**VPS25 – Vacuolar protein-sorting-associated protein 25 in Sus scrofa**

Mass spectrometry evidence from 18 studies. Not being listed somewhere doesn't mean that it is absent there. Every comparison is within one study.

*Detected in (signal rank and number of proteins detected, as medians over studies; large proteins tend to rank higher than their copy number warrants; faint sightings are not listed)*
  pancreatic ductal organoids; no. 1300 of 8300 (1 study)
  lung; no. 820 of 2800 (2 studies, 630 to 1000)
  distal colon; no. 990 of 3200 (1 study)
  pancreas; no. 1500 of 6500 (2 studies, 1400 to 1600)
  heart left ventricle; no. 1100 of 3500 (1 study)
  liver; no. 1500 of 5600 (1 study)
  proximal colon; no. 1200 of 3500 (1 study)
  lung; no. 1400 of 4200 (2 studies, 1200 to 1600)
  stomach fundus; no. 1100 of 2400 (1 study)
  duodenum; no. 1400 of 3500 (1 study)
  stomach pylorus; no. 1400 of 3000 (1 study)
  vocal fold; no. 1000 of 1600 (1 study)
  endometrium; no. 1900 of 5100 (1 study)
  skeletal muscle; no. 1500 of 3000 (1 study)
  jejunum; no. 1600 of 3500 (1 study)
  cecum; no. 1600 of 3500 (1 study)
  longissimus dorsi muscle; no. 2100 of 5100 (1 study)
  lung lower lobe; no. 1700 of 3200 (1 study)
  cerebral cortex; no. 2200 of 4600 (1 study)
  lung upper lobe; no. 1800 of 2900 (1 study)
  ileum; no. 1900 of 3300 (1 study)
  pituitary gland; no. 2700 of 6400 (1 study)
  anterior pituitary cells; no. 3100 of 6400 (1 study)
  caudate nucleus; no. 3100 of 5100 (1 study)